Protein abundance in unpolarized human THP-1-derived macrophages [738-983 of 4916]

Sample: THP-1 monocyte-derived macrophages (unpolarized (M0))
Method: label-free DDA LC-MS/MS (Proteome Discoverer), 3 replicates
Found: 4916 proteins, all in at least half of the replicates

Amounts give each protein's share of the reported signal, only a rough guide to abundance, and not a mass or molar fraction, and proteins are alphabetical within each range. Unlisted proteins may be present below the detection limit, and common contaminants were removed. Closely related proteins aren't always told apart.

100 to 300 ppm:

| gene name | protein |
| --- | --- |
| ABCE1 | ATP-binding cassette sub-family E member 1 |
| ACAT2 | Acetyl-CoA acetyltransferase, cytosolic |
| ACIN1 | Apoptotic chromatin condensation inducer in the nucleus |
| ACSL4 | Long-chain-fatty-acid--CoA ligase 4 |
| ADH5 | Alcohol dehydrogenase class-3 |
| ADK | Adenosine kinase |
| AGPS | Alkyldihydroxyacetonephosphate synthase, peroxisomal |
| AHSA1 | Activator of 90 kDa heat shock protein ATPase homolog 1 |
| AIFM1 | Apoptosis-inducing factor 1, mitochondrial |
| AIMP1 | Aminoacyl tRNA synthase complex-interacting multifunctional protein 1 |
| AIMP2 | Aminoacyl tRNA synthase complex-interacting multifunctional protein 2 |
| AKR1A1 | Aldo-keto reductase family 1 member A1 |
| AKR7A2 | Aflatoxin B1 aldehyde reductase member 2 |
| ALOX5AP | Arachidonate 5-lipoxygenase-activating protein |
| ANP32E | Acidic leucine-rich nuclear phosphoprotein 32 family member E |
| ANXA7 | Annexin A7 |
| AP1G1 | AP-1 complex subunit gamma-1 |
| AP2M1 | AP-2 complex subunit mu |
| AP3B1 | AP-3 complex subunit beta-1 |
| AP3D1 | AP-3 complex subunit delta-1 |
| API5 | Apoptosis inhibitor 5 |
| ARF4 | ADP-ribosylation factor 4 |
| ARHGEF1 | Rho guanine nucleotide exchange factor 1 |
| ATP5MG | ATP synthase F(0) complex subunit g, mitochondrial |
| ATP5PF | ATP synthase peripheral stalk subunit F6, mitochondrial |
| ATP6V1E1 | V-type proton ATPase subunit E 1 |
| ATXN2L | Ataxin-2-like protein |
| BCCIP | BRCA2 and CDKN1A-interacting protein |
| C1QBP | Complement component 1 Q subcomponent-binding protein, mitochondrial |
| CAB39 | Calcium-binding protein 39 |
| CAD | Multifunctional protein CAD |
| CAMK2D | Calcium/calmodulin-dependent protein kinase type II subunit delta |
| CAPN2 | Calpain-2 catalytic subunit |
| CAPRIN1 | Caprin-1 |
| CBL | E3 ubiquitin-protein ligase CBL |
| CBR1 | Carbonyl reductase [NADPH] 1 |
| CBX5 | Chromobox protein homolog 5 |
| CC2D1B | Coiled-coil and C2 domain-containing protein 1B |
| CCDC47 | PAT complex subunit CCDC47 |
| CDK6 | Cyclin-dependent kinase 6 |
| CELF2 | CUGBP Elav-like family member 2 |
| CHMP4B | Charged multivesicular body protein 4b |
| CLINT1 | Clathrin interactor 1 |
| CNP | 2',3'-cyclic-nucleotide 3'-phosphodiesterase |
| CNPY2 | Protein canopy homolog 2 |
| COPE | Coatomer subunit epsilon |
| CORO7 | Coronin-7 |
| COX5A | Cytochrome c oxidase subunit 5A, mitochondrial |
| CPM | Carboxypeptidase M |
| CPNE1 | Copine-1 |
| CPT1A | Carnitine O-palmitoyltransferase 1, liver isoform |
| CPT2 | Carnitine O-palmitoyltransferase 2, mitochondrial |
| CSDE1 | Cold shock domain-containing protein E1 |
| DAZAP1 | DAZ-associated protein 1 |
| DDX39A | ATP-dependent RNA helicase DDX39A |
| DDX6 | Probable ATP-dependent RNA helicase DDX6 |
| DEK | Protein DEK |
| DKC1 | H/ACA ribonucleoprotein complex subunit DKC1 |
| DLAT | Dihydrolipoyllysine-residue acetyltransferase component of pyruvate dehydrogenase complex, mitochondrial |
| DNAJA2 | DnaJ homolog subfamily A member 2 |
| DNAJB11 | DnaJ homolog subfamily B member 11 |
| DNAJC3 | DnaJ homolog subfamily C member 3 |
| DNAJC7 | DnaJ homolog subfamily C member 7 |
| DOCK2 | Dedicator of cytokinesis protein 2 |
| DPP3 | Dipeptidyl peptidase 3 |
| DUT | Deoxyuridine 5'-triphosphate nucleotidohydrolase, mitochondrial |
| EEA1 | Early endosome antigen 1 |
| EHD1 | EH domain-containing protein 1 |
| EIF2AK2 | Interferon-induced, double-stranded RNA-activated protein kinase |
| EIF3F | Eukaryotic translation initiation factor 3 subunit F |
| EIF3G | Eukaryotic translation initiation factor 3 subunit G |
| EIF3H | Eukaryotic translation initiation factor 3 subunit H |
| EIF3I | Eukaryotic translation initiation factor 3 subunit I |
| EIF3J | Eukaryotic translation initiation factor 3 subunit J |
| EIF4E | Eukaryotic translation initiation factor 4E |
| EIF5 | Eukaryotic translation initiation factor 5 |
| EIF5B | Eukaryotic translation initiation factor 5B |
| ENSA | Alpha-endosulfine |
| EPB41L2 | Band 4.1-like protein 2 |
| EPHX1 | Epoxide hydrolase 1 |
| ERAP1 | Endoplasmic reticulum aminopeptidase 1 |
| ERH | Enhancer of rudimentary homolog |
| ETFA | Electron transfer flavoprotein subunit alpha, mitochondrial |
| FAU | Ubiquitin-like FUBI-ribosomal protein eS30 fusion protein |
| FBL | rRNA 2'-O-methyltransferase fibrillarin |
| FEN1 | Flap endonuclease 1 |
| FKBP5 | Peptidyl-prolyl cis-trans isomerase FKBP5 |
| FLII | Protein flightless-1 homolog |
| FUBP3 | Far upstream element-binding protein 3 |
| GAA | Lysosomal alpha-glucosidase |
| GBA1 | Lysosomal acid glucosylceramidase |
| GFM1 | Elongation factor G, mitochondrial |
| GMFB | Glia maturation factor beta |
| GMFG | Glia maturation factor gamma |
| GNS | N-acetylglucosamine-6-sulfatase |
| GPD2 | Glycerol-3-phosphate dehydrogenase, mitochondrial |
| HADH | Hydroxyacyl-coenzyme A dehydrogenase, mitochondrial |
| HCFC1 | Host cell factor 1 |
| HDAC1 | Histone deacetylase 1 |
| HEXB | Beta-hexosaminidase subunit beta |
| HK1 | Hexokinase-1 |
| HK2 | Hexokinase-2 |
| HLA-C | HLA class I histocompatibility antigen, C alpha chain |
| HM13 | Signal peptide peptidase |
| HNRNPA0 | Heterogeneous nuclear ribonucleoprotein A0 |
| HNRNPAB | Heterogeneous nuclear ribonucleoprotein A/B |
| HNRNPH3 | Heterogeneous nuclear ribonucleoprotein H3 |
| HPRT1 | Hypoxanthine-guanine phosphoribosyltransferase |
| IDH3A | Isocitrate dehydrogenase [NAD] subunit alpha, mitochondrial |
| IFI44 | Interferon-induced protein 44 |
| ILK | Scaffold protein ILK |
| IMPA1 | Inositol monophosphatase 1 |
| ITGA5 | Integrin alpha-5 |
| ITGAL | Integrin alpha-L |
| KTN1 | Kinectin |
| LAMP2 | Lysosome-associated membrane glycoprotein 2 |
| LBR | Delta(14)-sterol reductase LBR |
| LIMS1 | LIM and senescent cell antigen-like-containing domain protein 1 |
| LMAN1 | Protein ERGIC-53 |
| LPCAT2 | Lysophosphatidylcholine acyltransferase 2 |
| LYN | Tyrosine-protein kinase Lyn |
| MACF1 | Microtubule-actin cross-linking factor 1, isoforms 1/2/3/4/5 |
| MAGOH | Protein mago nashi homolog |
| MANF | Mesencephalic astrocyte-derived neurotrophic factor |
| MAP4 | Microtubule-associated protein 4 |
| MAT2A | S-adenosylmethionine synthase isoform type-2 |
| METAP1 | Methionine aminopeptidase 1 |
| MLEC | Malectin |
| MOGS | Mannosyl-oligosaccharide glucosidase |
| MT-CO2 | Cytochrome c oxidase subunit 2 |
| MYDGF | Myeloid-derived growth factor |
| MYO1E | Unconventional myosin-Ie |
| MYOF | Myoferlin |
| NANS | N-acetylneuraminate-9-phosphate synthase |
| NAXE | NAD(P)H-hydrate epimerase |
| NCLN | BOS complex subunit NCLN |
| NDUFAB1 | Acyl carrier protein, mitochondrial |
| NDUFS1 | NADH-ubiquinone oxidoreductase 75 kDa subunit, mitochondrial |
| NIBAN1 | Protein Niban 1 |
| NIT2 | Omega-amidase NIT2 |
| NOP56 | Nucleolar protein 56 |
| NUDT21 | Cleavage and polyadenylation specificity factor subunit 5 |
| NUFIP2 | FMR1-interacting protein NUFIP2 |
| NUMA1 | Nuclear mitotic apparatus protein 1 |
| NUMB | Protein numb homolog |
| NUP93 | Nuclear pore complex protein Nup93 |
| OTUB1 | Ubiquitin thioesterase OTUB1 |
| P3H1 | Prolyl 3-hydroxylase 1 |
| PCNA | Proliferating cell nuclear antigen |
| PDHA1 | Pyruvate dehydrogenase E1 component subunit alpha, somatic form, mitochondrial |
| PDHB | Pyruvate dehydrogenase E1 component subunit beta, mitochondrial |
| PDLIM7 | PDZ and LIM domain protein 7 |
| PECAM1 | Platelet endothelial cell adhesion molecule |
| PES1 | Pescadillo homolog |
| PHB1 | Prohibitin 1 |
| PLAUR | Urokinase plasminogen activator surface receptor |
| PLCG2 | 1-phosphatidylinositol 4,5-bisphosphate phosphodiesterase gamma-2 |
| PLOD3 | Multifunctional procollagen lysine hydroxylase and glycosyltransferase LH3 |
| PLXNB2 | Plexin-B2 |
| PPIF | Peptidyl-prolyl cis-trans isomerase F, mitochondrial |
| PPM1G | Protein phosphatase 1G |
| PPP1R9B | Neurabin-2 |
| PPP2R2A | Serine/threonine-protein phosphatase 2A 55 kDa regulatory subunit B alpha isoform |
| PRKCA | Protein kinase C alpha type |
| PRKCD | Protein kinase C delta type |
| PRMT5 | Protein arginine N-methyltransferase 5 |
| PSAT1 | Phosphoserine aminotransferase |
| PTPN7 | Tyrosine-protein phosphatase non-receptor type 7 |
| RAB10 | Ras-related protein Rab-10 |
| RAB1B | Ras-related protein Rab-1B |
| RAB21 | Ras-related protein Rab-21 |
| RAB3GAP2 | Rab3 GTPase-activating protein non-catalytic subunit |
| RBBP4 | Histone-binding protein RBBP4 |
| RBM3 | RNA-binding protein 3 |
| RBM39 | RNA-binding protein 39 |
| RCN1 | Reticulocalbin-1 |
| RMDN3 | Regulator of microtubule dynamics protein 3 |
| RO60 | RNA-binding protein RO60 |
| RPL35A | Large ribosomal subunit protein eL33 |
| RPL37A | Large ribosomal subunit protein eL43 |
| RPS6KA1 | Ribosomal protein S6 kinase alpha-1 |
| RRBP1 | Ribosome-binding protein 1 |
| RRP12 | RRP12-like protein |
| RSL1D1 | Ribosomal L1 domain-containing protein 1 |
| RTCB | RNA-splicing ligase RtcB homolog |
| SACM1L | Phosphatidylinositol-3-phosphatase SAC1 |
| SAE1 | SUMO-activating enzyme subunit 1 |
| SARNP | SAP domain-containing ribonucleoprotein |
| SEC16A | Protein transport protein Sec16A |
| SEC22B | Vesicle-trafficking protein SEC22b |
| SEC23B | Protein transport protein Sec23B |
| SEC24C | Protein transport protein Sec24C |
| SEPTIN11 | Septin-11 |
| SEPTIN2 | Septin-2 |
| SEPTIN7 | Septin-7 |
| SERPINB1 | Leukocyte elastase inhibitor |
| SERPINB7 | Serpin B7 |
| SF1 | Splicing factor 1 |
| SH3BP1 | SH3 domain-binding protein 1 |
| SLC25A24 | Mitochondrial adenyl nucleotide antiporter SLC25A24 |
| SLIRP | SRA stem-loop-interacting RNA-binding protein, mitochondrial |
| SMARCC1 | SWI/SNF complex subunit SMARCC1 |
| SMC1A | Structural maintenance of chromosomes protein 1A |
| SMC3 | Structural maintenance of chromosomes protein 3 |
| SNRPA1 | U2 small nuclear ribonucleoprotein A' |
| SNX12 | Sorting nexin-12 |
| SNX3 | Sorting nexin-3 |
| SNX6 | Sorting nexin-6 |
| SPAG9 | C-Jun-amino-terminal kinase-interacting protein 4 |
| SRM | Spermidine synthase |
| SRP14 | Signal recognition particle 14 kDa protein |
| SRP68 | Signal recognition particle subunit SRP68 |
| SRP72 | Signal recognition particle subunit SRP72 |
| SRSF9 | Serine/arginine-rich splicing factor 9 |
| STRAP | Serine-threonine kinase receptor-associated protein |
| SUCLG1 | Succinate--CoA ligase [ADP/GDP-forming] subunit alpha, mitochondrial |
| SUCLG2 | Succinate--CoA ligase [GDP-forming] subunit beta, mitochondrial |
| SULT1A1 | Sulfotransferase 1A1 |
| SUMO3 | Small ubiquitin-related modifier 3 |
| TAPBP | Tapasin |
| TCERG1 | Transcription elongation regulator 1 |
| TM9SF2 | Transmembrane 9 superfamily member 2 |
| TMT1B | Thiol S-methyltransferase TMT1B |
| TMX1 | Thioredoxin-related transmembrane protein 1 |
| TNS3 | Tensin-3 |
| TOM1 | Target of Myb1 membrane trafficking protein |
| TRIM25 | E3 ubiquitin/ISG15 ligase TRIM25 |
| TXNDC12 | Thioredoxin domain-containing protein 12 |
| TYMP | Thymidine phosphorylase |
| U2AF1 | Splicing factor U2AF 35 kDa subunit |
| UBA6 | Ubiquitin-like modifier-activating enzyme 6 |
| UBAP2L | Ubiquitin-associated protein 2-like |
| UBE2I | SUMO-conjugating enzyme UBC9 |
| UBE2L3 | Ubiquitin-conjugating enzyme E2 L3 |
| UBE2M | NEDD8-conjugating enzyme Ubc12 |
| UFC1 | Ubiquitin-fold modifier-conjugating enzyme 1 |
| UMPS | Uridine 5'-monophosphate synthase |
| UQCRFS1 | Cytochrome b-c1 complex subunit Rieske, mitochondrial |
| UQCRH | Cytochrome b-c1 complex subunit 6, mitochondrial |
| USP15 | Ubiquitin carboxyl-terminal hydrolase 15 |
| VAV1 | Proto-oncogene vav |
| VPS13C | Intermembrane lipid transfer protein VPS13C |
| WDFY4 | WD repeat- and FYVE domain-containing protein 4 |
| XPNPEP1 | Xaa-Pro aminopeptidase 1 |
| XRN2 | 5'-3' exoribonuclease 2 |
| YWHAH | 14-3-3 protein eta |